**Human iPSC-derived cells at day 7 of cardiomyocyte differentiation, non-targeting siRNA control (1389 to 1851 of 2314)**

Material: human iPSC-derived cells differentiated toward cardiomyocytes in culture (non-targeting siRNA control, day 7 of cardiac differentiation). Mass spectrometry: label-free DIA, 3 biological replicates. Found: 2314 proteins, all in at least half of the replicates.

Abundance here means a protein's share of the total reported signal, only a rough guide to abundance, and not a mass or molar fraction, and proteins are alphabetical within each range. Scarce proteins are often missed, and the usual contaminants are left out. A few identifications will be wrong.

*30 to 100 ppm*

ABCF2
ACSL3
ACTN2
ACY1
ADAM10
ADI1
ADPRS
AFG3L2
AHCYL2
AIP
AK1
AK4
AKAP13
ALDH1A1
ALDH1B1
ANGPTL2
ANKFY1
ANXA7
AP1B1
AP1G1
AP1M1
AP1S2
AP2A2
AP3M1
APOO
ARFGAP2
ARHGEF7
ARPC1B
ARSL
ASAH1
ASCC3
ASNS
ASPSCR1
ATG3
ATP1A2
ATP5PF
ATP6V1D
ATRX
ATXN10
BAG3
BAG6
BCAM
BCCIP
BCKDHA
BLVRA
BOP1
BPNT1
BPNT2
BYSL
CAPN2
CAPZA2
CASP3
CCAR1
CCDC47
CD2BP2
CDC42
CDC73
CDK11B/CDK11A
CDK2
CDK9
CEBPZ
CERT1
CETN2
CFAP20
CFDP1
CGGBP1
CHD1L
CHD7
CHERP
CHORDC1
CHTOP
CKM
CLASP1
CLPTM1
CLTB
CLUH
CMAS
CMPK1
COA3
COL26A1
COL4A2
COL6A1
COL6A2
COLGALT1
CPSF1
CPSF3
CSRP1
CTBP1
CTNNBL1
CTPS2
CTR9
CTSC
CTSZ
CUL2
CUL3
CUL4A
CUL4B
CUL5
CYFIP1
CYP51A1
CZIB
DAP3
DCAF7
DCUN1D5
DDX24
DDX27
DDX47
DDX50
DKC1
DLG1
DNAJA3
DNAJC2
DNAJC7
DNM1L
DNMT3A
DNTTIP2
DOCK7
DPP4
DPYSL4
DRG1
DTYMK
DUT
DYNC1LI2
DYNLT1
ECPAS
EDC4
EEA1
EIF4H
EMC2
ENO2
ENO3
EP300/CREBBP
EPB41
EPB41L3
EPN1
ERLIN1
ERO1A
ETHE1
EXOC4
EXOC7
EXOC8
EXOSC6
FAM98A
FARP1
FBN2
FDXR
FKBP5
FLRT3
FTSJ3
FUNDC2
G3BP2
GAA
GALK1
GALNT2
GAR1
GATD3
GBF1
GEMIN5
GET4
GHITM
GIGYF2
GJA1
GLDC
GLUL
GLYR1
GMFB
GOLGA2
GOLIM4
GOLM1
GORASP2
GRSF1
GRWD1
GSTM2
GTF3C5
HBS1L
HDAC1
HDAC2
HELLS
HEXIM1
HGS
HLA-B
HNRNPH2
HNRNPLL
HPF1
HSPBP1
IARS2
IDH3A
IGBP1
IK
ILK
ISOC1
ISY1
ITM2C
IVD
KDM3B
KNOP1
L1TD1
LAMB2
LANCL1
LANCL2
LARP7
LIG3
LLGL1
LRBA
LRP2
LRPAP1
LTBP1
LUZP1
LYN
MACF1
MANBA
MAP4K4
MCCC2
MCMBP
MDN1
MGST1
MMUT
MOB1B/MOB1A
MOGS
MRPL21
MRPL38
MRPL39
MRPS22
MTA1
MTA2
MTA3
MTCH1
MTCH2
MTHFD1L
MTHFD2
MTTP
MYADM
MYBBP1A
MYO6
MYOF
NAGA
NAGK
NAT10
NCAPD2
NCAPG
NCAPH
NCKAP1
NCOA5
NDUFA10
NDUFA13
NDUFA2
NDUFA5
NDUFS2
NDUFS7
NDUFV1
NEBL
NELFB
NIBAN2
NIF3L1
NNT
NOL11
NOLC1
NOP16
NPLOC4
NQO2
NRBP1
NSUN2
NT5C2
NUDCD1
NUDCD3
NUP153
NUP155
NUP214
NUP35
NUP37
NUP43
NUP54
NUP88
NUP98
NXF1
NXN
OCRL
OPA1
ORC4
OSBP
OXCT1
PAF1
PAIP1
PAK1
PAK4
PARVA
PBX1
PC
PDCD4
PDLIM7
PDS5A
PEF1
PEPD
PES1
PGP
PHIP
PICALM
PITPNA
PLOD1
PLOD2
PMPCA
PMVK
PNPT1
POGZ
POLA1
POLD1
POLR1C
POLR2A
POLR2H
PPID
PPIE
PPIH
PPIL3
PPME1
PPP2R1B
PPP4R3A
PPP6R3
PREP
PRIM1
PRKAR1A
PRKRA
PRPF4
PRXL2A
PSMD10
PSMD5
PSME4
PSMG1
PTPN1
PTPN11
PTRHD1
PUM1
PUS7
PYCR1
PYGL
QRICH1
RAB21
RAB4A
RAB9A
RAF1
RAP1GDS1
RAVER1
RBM26
RBMS1
RCOR2
RFC3
RFC5
RIC8A
RMDN1
RNF40
RNH1
RNMT
RNPEP
RO60
ROR1
RPS15
RPS6KA3
RRAS2
RRM2
RRP1B
RRP9
RSRC2
RTCA
SACM1L
SALL4
SAMM50
SART1
SCFD1
SCYL2
SDC2
SDHB
SEC23B
SEC63
SEH1L
SELENBP1
SENP3
SH3GLB1
SLC12A2
SLC38A7
SMAP
SMARCD1
SMCHD1
SNAP23
SNRPD3
SNX1
SNX27
SNX5
SNX6
SPART
SRC
SRP54
SRPK1
SRPRB
SSBP3
STAG2
STAU2
STOM
STXBP4
SUMF2
SWAP70
SYMPK
SYNE2
SYNGR2
TBC1D15
TECR
TEX10
TGM2
THOC2
THOC3
THOC6
THUMPD1
TIMM44
TIMM50
TLE3
TLN2
TM9SF3
TM9SF4
TMED10
TMED2
TMEM109
TMEM205
TMEM263
TNC
TNKS1BP1
TOR1AIP1
TP53I3
TRIR
TSG101
TSNAX
TTC19
TTYH3
TXNL4A
TYMS
UBA6
UBAP2
UBE2O
UBLCP1
UCHL5
UFD1
UMPS
UNC45A
UROD
USP39
UTP14A
UTP18
UTP20
VIL1
VPS16
VPS26A
VTA1
VWA5A
WBP11
WDR70
WTAP
XIRP1
XPOT
YLPM1
YME1L1
YTHDF3
YY1
ZC3H11A
ZC3H4
ZFR
ZMYM2